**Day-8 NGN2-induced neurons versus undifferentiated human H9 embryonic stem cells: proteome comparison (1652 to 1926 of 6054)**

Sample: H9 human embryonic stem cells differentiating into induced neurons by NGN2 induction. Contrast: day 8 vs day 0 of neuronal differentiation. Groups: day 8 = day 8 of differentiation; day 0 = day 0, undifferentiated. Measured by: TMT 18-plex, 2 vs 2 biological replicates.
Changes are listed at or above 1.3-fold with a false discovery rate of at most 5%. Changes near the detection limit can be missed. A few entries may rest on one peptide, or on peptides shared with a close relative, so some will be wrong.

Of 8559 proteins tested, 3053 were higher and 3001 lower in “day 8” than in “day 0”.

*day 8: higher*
Adenosine 5'-monophosphoramidase HINT3 (HINT3): 3.1x, 2/2 agree; DNA-directed primase/polymerase protein (PRIMPOL): 3.1x, 2/2 agree; BLOC-3 complex member HPS1 (HPS1): 3.1x, 2/2 agree; Interleukin-17 receptor C (IL17RC): 3.1x, 2/2 agree; Dihydropyrimidinase (DPYS): 3.1x, 2/2 agree; Kinesin heavy chain isoform 5C (KIF5C): 3.1x, 2/2 agree; Ganglioside GM2 activator (GM2A): 3.1x, 2/2 agree; MICOS complex subunit MIC27 (APOOL): 3.1x, 2/2 agree; O-phosphoseryl-tRNA(Sec) selenium transferase (SEPSECS): 3.1x, 2/2 agree; Receptor expression-enhancing protein 2 (REEP2): 3x, 2/2 agree; Protein-tyrosine sulfotransferase 1 (TPST1): 3x, 2/2 agree; Sideroflexin-3 (SFXN3): 3x, 2/2 agree; Guanylate-binding protein 2 (GBP2): 3x, 2/2 agree; C-Jun-amino-terminal kinase-interacting protein 1 (MAPK8IP1): 3x, 2/2 agree; FLYWCH family member 2 (FLYWCH2): 3x, 2/2 agree; Inositol 1,4,5-triphosphate receptor associated 1 (IRAG1): 3x, 2/2 agree; Calcium/calmodulin-dependent protein kinase type IV (CAMK4): 3x, 2/2 agree; Nicotinamide/nicotinic acid mononucleotide adenylyltransferase 1 (NMNAT1): 3x, 2/2 agree; Galactosylgalactosylxylosylprotein 3-beta-glucuronosyltransferase 3 (B3GAT3): 3x, 2/2 agree; La-related protein 7 (LARP7): 3x, 2/2 agree; Protein phosphatase 1 regulatory subunit 3F (PPP1R3F): 3x, 2/2 agree; Ankyrin repeat domain-containing protein 54 (ANKRD54): 3x, 2/2 agree; WD repeat-containing protein 37 (WDR37): 3x, 2/2 agree.
Interferon regulatory factor 2-binding protein 2 (IRF2BP2): 3x, 2/2 agree; Male-enhanced antigen 1 (MEA1): 3x, 2/2 agree; Transcription factor p65 (RELA): 3x, 2/2 agree; Disintegrin and metalloproteinase domain-containing protein 9 (ADAM9): 3x, 2/2 agree; Protein NipSnap homolog 2 (NIPSNAP2): 3x, 2/2 agree; Cytoplasmic polyadenylation element-binding protein 4 (CPEB4): 3x, 2/2 agree; Overexpressed in colon carcinoma 1 protein (OCC1): 3x, 2/2 agree; Rho GTPase-activating protein 21 (ARHGAP21): 3x, 2/2 agree; Trimethyllysine dioxygenase, mitochondrial (TMLHE): 3x, 2/2 agree; Epidermal growth factor receptor kinase substrate 8 (EPS8): 3x, 2/2 agree; Uncharacterized protein C11orf24 (C11orf24): 3x, 2/2 agree; Rho guanine nucleotide exchange factor 12 (ARHGEF12): 3x, 2/2 agree; Caspase recruitment domain-containing protein 8 (CARD8): 3x, 2/2 agree; NAC-alpha domain-containing protein 1 (NACAD): 3x, 2/2 agree; Arylsulfatase A (ARSA): 3x, 2/2 agree; Serine/threonine-protein kinase ULK3 (ULK3): 3x, 2/2 agree; Delta-like protein 1 (DLL1): 3x, 2/2 agree; Glypican-1 (GPC1): 3x, 2/2 agree; Alpha-N-acetylneuraminate alpha-2,8-sialyltransferase ST8SIA3 (ST8SIA3): 3x, 2/2 agree; Kinesin-like protein KIF19 (KIF19): 3x, 2/2 agree; Tubulin beta-4B chain (TUBB4B): 3x, 2/2 agree; Unconventional myosin-VI (MYO6): 3x, 2/2 agree; Tripartite motif-containing protein 3 (TRIM3): 3x, 2/2 agree.
Vesicle-associated membrane protein 2 (VAMP2): 3x, 2/2 agree; ATPase WRNIP1 (WRNIP1): 3x, 2/2 agree; Protein-serine O-palmitoleoyltransferase porcupine (PORCN): 3x, 2/2 agree; Alpha-soluble NSF attachment protein (NAPA): 2.9x, 2/2 agree; EEIG family member 2 (EEIG2): 2.9x, 2/2 agree; Interferon alpha-inducible protein 27-like protein 2 (IFI27L2): 2.9x, 2/2 agree; Apoptosis regulator BAX (BAX): 2.9x, 2/2 agree; Copine-9 (CPNE9): 2.9x, 2/2 agree; Rho-related BTB domain-containing protein 3 (RHOBTB3): 2.9x, 2/2 agree; 1-acyl-sn-glycerol-3-phosphate acyltransferase gamma (AGPAT3): 2.9x, 2/2 agree; Rap1 GTPase-GDP dissociation stimulator 1 (RAP1GDS1): 2.9x, 2/2 agree; Xin actin-binding repeat-containing protein 1 (XIRP1): 2.9x, 2/2 agree; Sorting nexin-4 (SNX4): 2.9x, 2/2 agree; Heat shock 70 kDa protein 12B (HSPA12B): 2.9x, 2/2 agree; Single-strand selective monofunctional uracil DNA glycosylase (SMUG1): 2.9x, 2/2 agree; Mitochondrial chaperone BCS1 (BCS1L): 2.9x, 2/2 agree; WASH complex subunit 3 (WASHC3): 2.9x, 2/2 agree; Cullin-9 (CUL9): 2.9x, 2/2 agree; Polyglutamylase complex subunit TTLL1 (TTLL1): 2.9x, 2/2 agree; Protein phosphatase methylesterase 1 (PPME1): 2.9x, 2/2 agree; Catenin delta-2 (CTNND2): 2.9x, 2/2 agree; Lysine-specific histone demethylase 2 (KDM1B): 2.9x, 2/2 agree; Deoxyribose-phosphate aldolase (DERA): 2.9x, 2/2 agree.
E3 ubiquitin-protein ligase ZNRF2 (ZNRF2): 2.9x, 2/2 agree; Galactocerebrosidase (GALC): 2.9x, 2/2 agree; Synapsin-1 (SYN1): 2.9x, 2/2 agree; Transmembrane protein 143 (TMEM143): 2.9x, 2/2 agree; MARCKS-related protein (MARCKSL1): 2.9x, 2/2 agree; Zinc finger protein 512 (ZNF512): 2.9x, 2/2 agree; Endoplasmic reticulum junction formation protein lunapark (LNPK): 2.9x, 2/2 agree; Syntaphilin (SNPH): 2.9x, 2/2 agree; Dihydropteridine reductase (QDPR): 2.9x, 2/2 agree; Adenylate kinase isoenzyme 1 (AK1): 2.9x, 2/2 agree; N-acetyl-D-glucosamine kinase (NAGK): 2.9x, 2/2 agree; Kelch-like protein 29 (KLHL29): 2.9x, 2/2 agree; Dephospho-CoA kinase domain-containing protein (DCAKD): 2.9x, 2/2 agree; DNA ligase 4 (LIG4): 2.9x, 2/2 agree; Succinyl-CoA:glutarate CoA-transferase (SUGCT): 2.9x, 2/2 agree; Rab GTPase-activating protein 1 (RABGAP1): 2.9x, 2/2 agree; Rho GTPase-activating protein 28 (ARHGAP28): 2.9x, 2/2 agree; FERM, ARHGEF and pleckstrin domain-containing protein 2 (FARP2): 2.9x, 2/2 agree; Adenosine 5'-monophosphoramidase HINT2 (HINT2): 2.9x, 2/2 agree; Nuclear factor NF-kappa-B p105 subunit (NFKB1): 2.9x, 2/2 agree; Serine/arginine-rich splicing factor 12 (SRSF12): 2.9x, 2/2 agree; Coronin-7 (CORO7): 2.9x, 2/2 agree; Ephrin-B2 (EFNB2): 2.9x, 2/2 agree.
Tetraspanin-15 (TSPAN15): 2.9x, 2/2 agree; Nuclear factor of activated T-cells, cytoplasmic 4 (NFATC4): 2.9x, 2/2 agree; BTB/POZ domain-containing protein KCTD21 (KCTD21): 2.9x, 2/2 agree; Titin (TTN): 2.9x, 2/2 agree; Extracellular sulfatase Sulf-1 (SULF1): 2.8x, 2/2 agree; Cytochrome b-c1 complex subunit 7 (UQCRB): 2.8x, 2/2 agree; Guanylate kinase (GUK1): 2.8x, 2/2 agree; 26S proteasome non-ATPase regulatory subunit 9 (PSMD9): 2.8x, 2/2 agree; Bile salt export pump (ABCB11): 2.8x, 2/2 agree; Protein dispatched homolog 3 (DISP3): 2.8x, 2/2 agree; T-complex protein 1 subunit zeta-2 (CCT6B): 2.8x, 2/2 agree; Nuclear receptor subfamily 2 group C member 2 (NR2C2): 2.8x, 2/2 agree; E3 ubiquitin-protein ligase MIB2 (MIB2): 2.8x, 2/2 agree; Vesicle-fusing ATPase (NSF): 2.8x, 2/2 agree; H(+)/Cl(-) exchange transporter 6 (CLCN6): 2.8x, 2/2 agree; Glutamine synthetase (GLUL): 2.8x, 2/2 agree; Interleukin-1 receptor-associated kinase 1 (IRAK1): 2.8x, 2/2 agree; Dimethylaniline monooxygenase [N-oxide-forming] 4 (FMO4): 2.8x, 2/2 agree; Tyrosine-protein phosphatase non-receptor type 4 (PTPN4): 2.8x, 2/2 agree; 14-3-3 protein epsilon (YWHAE): 2.8x, 2/2 agree; Uridine diphosphate glucose pyrophosphatase NUDT14 (NUDT14): 2.8x, 2/2 agree; Methyl-CpG-binding protein 2 (MECP2): 2.8x, 2/2 agree; EVI5-like protein (EVI5L): 2.8x, 2/2 agree.
COMM domain-containing protein 2 (COMMD2): 2.8x, 2/2 agree; Ras-related protein Rab-5B (RAB5B): 2.8x, 2/2 agree; Acylphosphatase-1 (ACYP1): 2.8x, 2/2 agree; Isoform of Q16555, Dihydropyrimidinase-related protein 2 (DPYSL2): 2.8x, 2/2 agree; Transport and Golgi organization protein 2 homolog (TANGO2): 2.8x, 2/2 agree; AP-3 complex subunit beta-2 (AP3B2): 2.8x, 2/2 agree; DAZ-associated protein 2 (DAZAP2): 2.8x, 2/2 agree; Ras-related protein Rab-4B (RAB4B): 2.8x, 2/2 agree; Nexilin (NEXN): 2.8x, 2/2 agree; Serine/threonine/tyrosine-interacting-like protein 2 (STYXL2): 2.8x, 2/2 agree; Monocarboxylate transporter 2 (SLC16A7): 2.8x, 2/2 agree; AarF domain-containing protein kinase 1 (ADCK1): 2.8x, 2/2 agree; Protein tyrosine phosphatase domain-containing protein 1 (PTPDC1): 2.8x, 2/2 agree; Sex comb on midleg-like protein 2 (SCML2): 2.8x, 2/2 agree; Cytochrome b5 reductase 4 (CYB5R4): 2.8x, 2/2 agree; G-protein coupled receptor 161 (GPR161): 2.8x, 2/2 agree; Acidic leucine-rich nuclear phosphoprotein 32 family member B (ANP32B): 2.8x, 2/2 agree; Alpha-1,2-mannosyltransferase ALG9 (ALG9): 2.8x, 2/2 agree; Membrane protein FAM174A (FAM174A): 2.8x, 2/2 agree; Alpha-N-acetylglucosaminidase (NAGLU): 2.8x, 2/2 agree; NADPH-dependent 3-demethoxyubiquinone 3-hydroxylase, mitochondrial (COQ7): 2.8x, 2/2 agree; Coronin-2A (CORO2A): 2.8x, 2/2 agree; C-terminal-binding protein 1 (CTBP1): 2.8x, 2/2 agree.

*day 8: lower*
Receptor-type tyrosine-protein phosphatase gamma (PTPRG): 2.9x, 2/2 agree; U2 snRNP-associated SURP motif-containing protein (U2SURP): 2.9x, 2/2 agree; tRNA (guanine-N(7)-)-methyltransferase non-catalytic subunit WDR4 (WDR4): 2.9x, 2/2 agree; rRNA methyltransferase 3, mitochondrial (MRM3): 2.9x, 2/2 agree; DNA-binding protein inhibitor ID-1 (ID1): 2.9x, 2/2 agree; Rho GTPase-activating protein 18 (ARHGAP18): 2.9x, 2/2 agree; Vasodilator-stimulated phosphoprotein (VASP): 2.8x, 2/2 agree; Nucleolar protein 58 (NOP58): 2.8x, 2/2 agree; Ribosome biogenesis protein SLX9 homolog (SLX9): 2.8x, 2/2 agree; TATA box-binding protein-associated factor RNA polymerase I subunit B (TAF1B): 2.8x, 2/2 agree; Large ribosomal subunit protein eL22 (RPL22): 2.8x, 2/2 agree; Coiled-coil domain-containing protein 86 (CCDC86): 2.8x, 2/2 agree; Alpha-aminoadipic semialdehyde synthase, mitochondrial (AASS): 2.8x, 2/2 agree; PH domain leucine-rich repeat-containing protein phosphatase 1 (PHLPP1): 2.8x, 2/2 agree; Active regulator of SIRT1 (RPS19BP1): 2.8x, 2/2 agree; Tyrosine-protein phosphatase non-receptor type 13 (PTPN13): 2.8x, 2/2 agree; Translation factor GUF1, mitochondrial (GUF1): 2.8x, 2/2 agree; Zinc finger CCHC domain-containing protein 7 (ZCCHC7): 2.8x, 2/2 agree; Cerebellar degeneration-related protein 2 (CDR2): 2.8x, 2/2 agree; tRNA (guanine(26)-N(2))-dimethyltransferase (TRMT1): 2.8x, 2/2 agree; Protein RCC2 (RCC2): 2.8x, 2/2 agree; Long-chain fatty acid transport protein 6 (SLC27A6): 2.8x, 2/2 agree; 2-hydroxyacyl-CoA lyase 1 (HACL1): 2.8x, 2/2 agree.
Palmitoyltransferase ZDHHC20 (ZDHHC20): 2.8x, 2/2 agree; Formin-like protein 1 (FMNL1): 2.8x, 2/2 agree; Dedicator of cytokinesis protein 9 (DOCK9): 2.8x, 2/2 agree; Pre-mRNA-processing factor 40 homolog A (PRPF40A): 2.8x, 2/2 agree; Dysferlin (DYSF): 2.8x, 2/2 agree; Probable ATP-dependent RNA helicase DDX52 (DDX52): 2.8x, 2/2 agree; Ran GTPase-activating protein 1 (RANGAP1): 2.8x, 2/2 agree; Zinc finger protein 680 (ZNF680): 2.8x, 2/2 agree; Eukaryotic translation initiation factor 1A, X-chromosomal (EIF1AX): 2.8x, 2/2 agree; RRP15-like protein (RRP15): 2.8x, 2/2 agree; EH domain-containing protein 2 (EHD2): 2.8x, 2/2 agree; DnaJ homolog subfamily A member 3, mitochondrial (DNAJA3): 2.8x, 2/2 agree; Nucleolar protein 14 (NOP14): 2.8x, 2/2 agree; N-lysine methyltransferase SETD6 (SETD6): 2.8x, 2/2 agree; Peptidyl-prolyl cis-trans isomerase G (PPIG): 2.8x, 2/2 agree; NF-X1-type zinc finger protein NFXL1 (NFXL1): 2.8x, 2/2 agree; Serum response factor-binding protein 1 (SRFBP1): 2.8x, 2/2 agree; Tastin (TROAP): 2.8x, 2/2 agree; Probable ATP-dependent RNA helicase DDX49 (DDX49): 2.8x, 2/2 agree; Stress-70 protein, mitochondrial (HSPA9): 2.8x, 2/2 agree; Palmitoyltransferase ZDHHC9 (ZDHHC9): 2.8x, 2/2 agree; AP-3 complex subunit beta-1 (AP3B1): 2.8x, 2/2 agree; F-box/LRR-repeat protein 6 (FBXL6): 2.8x, 2/2 agree.
Large ribosomal subunit protein uL23 (RPL23A): 2.8x, 2/2 agree; All trans-polyprenyl-diphosphate synthase PDSS1 (PDSS1): 2.8x, 2/2 agree; Leucine zipper protein 1 (LUZP1): 2.8x, 2/2 agree; Induced myeloid leukemia cell differentiation protein Mcl-1 (MCL1): 2.8x, 2/2 agree; Coiled-coil domain-containing protein 124 (CCDC124): 2.8x, 2/2 agree; FACT complex subunit SSRP1 (SSRP1): 2.7x, 2/2 agree; Brefeldin A-inhibited guanine nucleotide-exchange protein 1 (ARFGEF1): 2.7x, 2/2 agree; Zinc finger protein 511 (ZNF511): 2.7x, 2/2 agree; Mitochondrial import receptor subunit TOM5 homolog (TOMM5): 2.7x, 2/2 agree; Germinal-center associated nuclear protein (MCM3AP): 2.7x, 2/2 agree; Cytoplasmic phosphatidylinositol transfer protein 1 (PITPNC1): 2.7x, 2/2 agree; Leucine-rich repeats and immunoglobulin-like domains protein 1 (LRIG1): 2.7x, 2/2 agree; mRNA export factor GLE1 (GLE1): 2.7x, 2/2 agree; Developmentally-regulated GTP-binding protein 1 (DRG1): 2.7x, 2/2 agree; Melanoma-associated antigen E1 (MAGEE1): 2.7x, 2/2 agree; DNA polymerase epsilon subunit 2 (POLE2): 2.7x, 2/2 agree; Bromodomain-containing protein 4 (BRD4): 2.7x, 2/2 agree; Liprin-beta-2 (PPFIBP2): 2.7x, 2/2 agree; Transcription termination factor 3, mitochondrial (MTERF3): 2.7x, 2/2 agree; Cyclin-L1 (CCNL1): 2.7x, 2/2 agree; DNA/RNA-binding protein KIN17 (KIN): 2.7x, 2/2 agree; Creatine kinase S-type, mitochondrial (CKMT2): 2.7x, 2/2 agree; Zinc finger protein 114 (ZNF114): 2.7x, 2/2 agree.
Calmodulin-regulated spectrin-associated protein 3 (CAMSAP3): 2.7x, 2/2 agree; Inosine-5'-monophosphate dehydrogenase 2 (IMPDH2): 2.7x, 2/2 agree; Inositol polyphosphate multikinase (IPMK): 2.7x, 2/2 agree; Eukaryotic translation initiation factor 3 subunit A (EIF3A): 2.7x, 2/2 agree; Protein arginine N-methyltransferase 3 (PRMT3): 2.7x, 2/2 agree; Equilibrative nucleoside transporter 1 (SLC29A1): 2.7x, 2/2 agree; Netrin receptor UNC5B (UNC5B): 2.7x, 2/2 agree; Protocadherin gamma-B7 (PCDHGB7): 2.7x, 2/2 agree; U3 small nucleolar ribonucleoprotein protein IMP3 (IMP3): 2.7x, 2/2 agree; Transcription and mRNA export factor ENY2 (ENY2): 2.7x, 2/2 agree; 3'-5' RNA helicase YTHDC2 (YTHDC2): 2.7x, 2/2 agree; DnaJ homolog subfamily C member 21 (DNAJC21): 2.7x, 2/2 agree; Platelet-activating factor acetylhydrolase 2, cytoplasmic (PAFAH2): 2.7x, 2/2 agree; Na(+)/H(+) exchange regulatory cofactor NHE-RF1 (NHERF1): 2.7x, 2/2 agree; Transmembrane protein 209 (TMEM209): 2.7x, 2/2 agree; Nucleus accumbens-associated protein 1 (NACC1): 2.7x, 2/2 agree; Cullin-4A (CUL4A): 2.7x, 2/2 agree; Zinc finger protein 280B (ZNF280B): 2.7x, 2/2 agree; Multiple epidermal growth factor-like domains protein 10 (MEGF10): 2.7x, 2/2 agree; E3 ubiquitin-protein ligase KCMF1 (KCMF1): 2.7x, 2/2 agree; ATP-dependent DNA helicase DDX11 (DDX11): 2.7x, 2/2 agree; Cingulin-like protein 1 (CGNL1): 2.7x, 2/2 agree; Protein ELYS (AHCTF1): 2.7x, 2/2 agree.
Tetratricopeptide repeat protein 39C (TTC39C): 2.7x, 2/2 agree; Fanconi anemia group D2 protein (FANCD2): 2.7x, 2/2 agree; PHD finger protein 6 (PHF6): 2.7x, 2/2 agree; Gem-associated protein 4 (GEMIN4): 2.7x, 2/2 agree; Ribosomal RNA processing protein 1 homolog B (RRP1B): 2.7x, 2/2 agree; Ankyrin-3 (ANK3): 2.7x, 2/2 agree; Transmembrane protein 131-like (TMEM131L): 2.7x, 2/2 agree; Borealin (CDCA8): 2.7x, 2/2 agree; Protein salvador homolog 1 (SAV1): 2.7x, 2/2 agree; Zinc finger homeobox protein 2 (ZFHX2): 2.7x, 2/2 agree; Type-1 angiotensin II receptor-associated protein (AGTRAP): 2.7x, 2/2 agree; Pseudouridylate synthase RPUSD4, mitochondrial (RPUSD4): 2.7x, 2/2 agree; Receptor-type tyrosine-protein phosphatase eta (PTPRJ): 2.7x, 2/2 agree; Transcription factor ETV6 (ETV6): 2.7x, 2/2 agree; Nucleosome-remodeling factor subunit BPTF (BPTF): 2.7x, 2/2 agree; BRCA1-associated RING domain protein 1 (BARD1): 2.7x, 2/2 agree; Keratinocyte-associated transmembrane protein 2 (KCT2): 2.7x, 2/2 agree; Uracil-DNA glycosylase (UNG): 2.7x, 2/2 agree; Nucleolar complex protein 4 homolog (NOC4L): 2.7x, 2/2 agree; Periodic tryptophan protein 1 homolog (PWP1): 2.6x, 2/2 agree; Metalloreductase STEAP2 (STEAP2): 2.6x, 2/2 agree; Laminin subunit beta-2 (LAMB2): 2.6x, 2/2 agree; Heparan-sulfate 6-O-sulfotransferase 2 (HS6ST2): 2.6x, 2/2 agree.
Suppressor of cytokine signaling 6 (SOCS6): 2.6x, 2/2 agree; snRNA-activating protein complex subunit 4 (SNAPC4): 2.6x, 2/2 agree; Nuclear receptor 2C2-associated protein (NR2C2AP): 2.6x, 2/2 agree; Speckle targeted PIP5K1A-regulated poly(A) polymerase (TUT1): 2.6x, 2/2 agree; WD repeat-containing protein 53 (WDR53): 2.6x, 2/2 agree; Sarcoplasmic/endoplasmic reticulum calcium ATPase 3 (ATP2A3): 2.6x, 2/2 agree; Origin recognition complex subunit 2 (ORC2): 2.6x, 2/2 agree; FAST kinase domain-containing protein 4 (TBRG4): 2.6x, 2/2 agree; Pseudouridylate synthase 7 homolog (PUS7): 2.6x, 2/2 agree; 5-aminolevulinate synthase, non-specific, mitochondrial (ALAS1): 2.6x, 2/2 agree; Activated RNA polymerase II transcriptional coactivator p15 (SUB1): 2.6x, 2/2 agree; Histone-lysine N-methyltransferase EHMT1 (EHMT1): 2.6x, 2/2 agree; Semaphorin-4D (SEMA4D): 2.6x, 2/2 agree; CTD small phosphatase-like protein (CTDSPL): 2.6x, 2/2 agree; PHD finger protein 3 (PHF3): 2.6x, 2/2 agree; Pleckstrin homology domain-containing family A member 2 (PLEKHA2): 2.6x, 2/2 agree; Heat shock protein beta-1 (HSPB1): 2.6x, 2/2 agree; Treslin (TICRR): 2.6x, 2/2 agree; AF4/FMR2 family member 4 (AFF4): 2.6x, 2/2 agree; Ubiquitin-associated protein 2 (UBAP2): 2.6x, 2/2 agree; Proteasome adapter and scaffold protein ECM29 (ECPAS): 2.6x, 2/2 agree; Peroxidasin homolog (PXDN): 2.6x, 2/2 agree.